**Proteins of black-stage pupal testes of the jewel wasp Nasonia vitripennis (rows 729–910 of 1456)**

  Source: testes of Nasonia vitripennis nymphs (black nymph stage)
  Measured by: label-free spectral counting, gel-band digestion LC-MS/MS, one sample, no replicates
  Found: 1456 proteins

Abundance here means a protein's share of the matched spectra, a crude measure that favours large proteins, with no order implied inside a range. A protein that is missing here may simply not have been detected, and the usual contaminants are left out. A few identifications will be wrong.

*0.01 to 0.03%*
Small ribosomal subunit protein uS17 (100113518); deoxyribose-phosphate aldolase (100113522); Cytochrome P450 (100113546); Single domain-containing protein (100113619); Ubiquitin carboxyl-terminal hydrolase (100113979); Superoxide dismutase (100113999); 40S ribosomal protein S12 (100114141); NIPSNAP domain-containing protein (100114375); Rab7 (100114458); Complex I-49kD (100114733); Protein transport protein SEC23 (100114786); Uncharacterized protein (100114898); Dolichyl-diphosphooligosaccharide--protein glycosyltransferase 48 kDa subunit (100115033); EF-hand domain-containing protein (100115182); Ras-related protein Rab-8A (100115259); ADP-ribosylation factor (100115356); CREG-like beta-barrel domain-containing protein (100115369); Uncharacterized protein (100115743); Uncharacterized protein (100115831).
cystathionine gamma-lyase (100116486); CCHC-type domain-containing protein (100116612); Protein transport protein Sec24C (100116665); Diphthine--ammonia ligase (100116698); Endoplasmic reticulum transmembrane protein (100116814); Cytochrome c oxidase subunit 4 (100117406); 60S ribosomal protein L18a (100117500); Phosphoacetylglucosamine mutase (100117559); NADH dehydrogenase [ubiquinone] 1 alpha subcomplex subunit 9, mitochondrial (100117594); Amidase domain-containing protein (100117731); V-type proton ATPase subunit (100117789); Dynein axonemal assembly factor 1 homolog (100117790); Actin (100117792); Trans-1,2-dihydrobenzene-1,2-diol dehydrogenase (100117805); Serine/threonine-protein phosphatase (100118015); ubiquitinyl hydrolase 1 (100118027); Actin-related protein 2/3 complex subunit (100118079); 40S ribosomal protein S6 (100118087); Large ribosomal subunit protein P2 (100118234).
UBX domain-containing protein (100118419); Kazal-like domain-containing protein (100118593); Nodal modulator 1 (100118729); SHSP domain-containing protein (100118750); H15 domain-containing protein (100118976); Epoxide hydrolase (100119048); Glutathione synthetase (100119189); Sperm-associated antigen 6 (100119191); V-SNARE coiled-coil homology domain-containing protein (100119212); Ras-related protein Rab-2A (100119318); RNA helicase (100119520); Very long-chain fatty acid transport protein (100119540); GOLD domain-containing protein (100119838); coproporphyrinogen oxidase (100119936); Eukaryotic translation initiation factor 3 subunit H (100120190); ATP-dependent (S)-NAD(P)H-hydrate dehydratase (100120400); Fascin-like domain-containing protein (100120455); (S)-2-hydroxy-acid oxidase (100120888); ATP synthase subunit g (100121208).
LanC-like protein 2 (100121604); Protein odr-4 homolog (100121663); Mitochondrial 2-oxoglutarate/malate carrier protein (100121678); ATPase V1 complex subunit H C-terminal domain-containing protein (100121857); Thioredoxin domain-containing protein (100121961); Alcohol dehydrogenase (100122040); ATP-binding cassette sub-family F member 2 (100122186); Ribosomal protein L19 (100122206); ATP-dependent RNA helicase (100122509); Tetratricopeptide repeat protein 27 (100122529); MYND-type domain-containing protein (100122719); COP9 signalosome complex subunit 6 (100122872); UBX domain-containing protein (100122905); Protein Mo25 (100122951); Uncharacterized protein (100123094); Uncharacterized protein (100123179); Nucleoside phosphorylase domain-containing protein (100123316); Choline transporter-like protein (100123395); Uncharacterized protein (100123404).
Succinate--CoA ligase (100123453); Cysteine proteinase CG12163 (100123649); Immunoglobulin-binding protein 1 (100123895); phenylalanine--tRNA ligase (100124102); Uncharacterized protein (100124111); Adenylosuccinate lyase (100124133); Translation initiation factor eIF2B subunit epsilon (100124261); thioredoxin-dependent peroxiredoxin (100679472); Ebony (100679908); STI1 domain-containing protein (100680118); Uncharacterized protein (100680151); Uncharacterized protein (103315511); Calcyclin-binding protein (103317197); Deoxyhypusine hydroxylase (116415676); Sulfatase N-terminal domain-containing protein (A0A7M6UCQ7); Uncharacterized protein (A0A7M6UDT2); Eukaryotic translation initiation factor 2A (A0A7M6UUZ8); NADP-dependent oxidoreductase domain-containing protein (A0A7M7G3Z9); Ornithine aminotransferase (A0A7M7G4M8).
Amine oxidase (A0A7M7G4R4); palmitoyl-protein hydrolase (A0A7M7G4V1); Short/branched chain specific acyl-CoA dehydrogenase, mitochondrial (A0A7M7G5K5); BTB domain-containing protein (A0A7M7G6U2); Dolichyl-diphosphooligosaccharide--protein glycosyltransferase subunit 2 (A0A7M7G6W1); Hcy-binding domain-containing protein (A0A7M7G745); Ubiquitin fusion degradation protein 1 homolog (A0A7M7G7C0); Succinate dehydrogenase [ubiquinone] flavoprotein subunit, mitochondrial (A0A7M7GB52); Clustered mitochondria protein homolog (A0A7M7GCA3); G domain-containing protein (A0A7M7GDC4); Translin-associated protein X (A0A7M7GDN6); Glucose-6-phosphate 1-dehydrogenase (A0A7M7GDQ2); TraB domain-containing protein (A0A7M7GEL7); Uncharacterized protein (A0A7M7GF75); Small ribosomal subunit protein uS10 (A0A7M7GI88); AAA+ ATPase domain-containing protein (A0A7M7H196); 4'-phosphopantetheine phosphatase (A0A7M7H294); AAA+ ATPase domain-containing protein (A0A7M7H2L1); Uncharacterized protein (A0A7M7H372).
Serpin domain-containing protein (A0A7M7H4H3); RNA polymerase II-associated protein 3 (A0A7M7H5T5); EGF-like domain-containing protein (A0A7M7H6K5); Choline/carnitine acyltransferase domain-containing protein (A0A7M7HAE0); Radial spoke head protein 9 homolog (A0A7M7HAE3); Uncharacterized protein (A0A7M7HAJ8); Protein transport protein Sec31A (A0A7M7HAT1); RBR-type E3 ubiquitin transferase (A0A7M7HDS0); 60S ribosomal protein L3 (A0A7M7HF12); SRP54-type proteins GTP-binding domain-containing protein (A0A7M7HHA1); Dihydrolipoamide acetyltransferase component of pyruvate dehydrogenase complex (A0A7M7IP70); Endoplasmic reticulum resident protein 29 (A0A7M7IQS2); Microtubule-associated protein Jupiter (A0A7M7IR73); Uncharacterized protein (A0A7M7ISP6); NADP-dependent oxidoreductase domain-containing protein (A0A7M7J2H6); Transmembrane 9 superfamily member (A0A7M7LJR8); Uncharacterized protein (A0A7M7LKT4); Uncharacterized protein (A0A7M7LM53); Cytochrome c oxidase subunit VIb (A0A7M7LNL4).
Eukaryotic translation initiation factor 4 gamma 2 (A0A7M7LQN9); T-complex protein 11-like protein 1 (A0A7M7LQU4); HIT domain-containing protein (A0A7M7LRI9); Sex-regulated protein janus-A (A0A7M7LUF5); Uncharacterized protein (A0A7M7LV71); C-terminal-binding protein (A0A7M7M775); ATP-binding cassette sub-family F member 1 (A0A7M7PZ73); COP9 signalosome complex subunit 5 (A0A7M7PZ86); S-formylglutathione hydrolase (A0A7M7Q0H1); Aminotransferase class I/classII large domain-containing protein (A0A7M7Q3C7); 5-oxoprolinase (A0A7M7Q4H5); 4a-hydroxytetrahydrobiopterin dehydratase (A0A7M7Q4K9); LIM zinc-binding domain-containing protein (A0A7M7Q557); Heat shock protein 75 kDa, mitochondrial (A0A7M7Q761); Laminin subunit alpha (A0A7M7Q8R6); Karst (A0A7M7Q9F2); Peptidase S1 domain-containing protein (A0A7M7QC89); HMG box domain-containing protein (A0A7M7QCE3); Soluble NSF attachment protein (A0A7M7QDW3).
Tudor domain-containing protein (A0A7M7QFC5); Tumor protein D54 (A0A7M7QFE2); Glycylpeptide N-tetradecanoyltransferase (A0A7M7QFJ6); Pre-mRNA-processing factor 39 (A0A7M7QH45); Signal recognition particle 54 kDa protein (A0A7M7QI41); CRAL-TRIO domain-containing protein (A0A7M7QIM4); glutaryl-CoA dehydrogenase (ETF) (A0A7M7QK43); 3-hydroxyisobutyryl-CoA hydrolase, mitochondrial (A0A7M7QK53); TOG domain-containing protein (A0A7M7QK67); Casein kinase II subunit alpha (A0A7M7QKY4); Peptidyl-prolyl cis-trans isomerase (A0A7M7QLW0); Kazal-like domain-containing protein (A0A7M7QMC3); Beta-ureidopropionase (A0A7M7QPC0); PITH domain-containing protein (A0A7M7QQ03); MICOS complex subunit (A0A7M7QSL5); RRM domain-containing protein (A0A7M7QUZ2); EDR1/CTR1/ARMC3-like peptidase-like domain-containing protein (A0A7M7QYL3); Uncharacterized protein (A0A7M7QZ81); KIF-binding protein (A0A7M7R0E5).
Glycogen [starch] synthase (A0A7M7R231); RRM domain-containing protein (A0A7M7R3C6); Mitochondrial fission 1 protein (A0A7M7R3X1); RRM domain-containing protein (A0A7M7T9T2); MD-2-related lipid-recognition domain-containing protein (A0A7M7TA07); Proline dehydrogenase (A0A7M7TAZ4); Short-chain dehydrogenase (A0A7M7TBH7); Vacuolar protein (A0A7M7TCF7); SSD domain-containing protein (A0A7M7TCW8); S-adenosylmethionine synthase (A0A7M7TDD1); Putative odorant binding protein 28 (OBP28).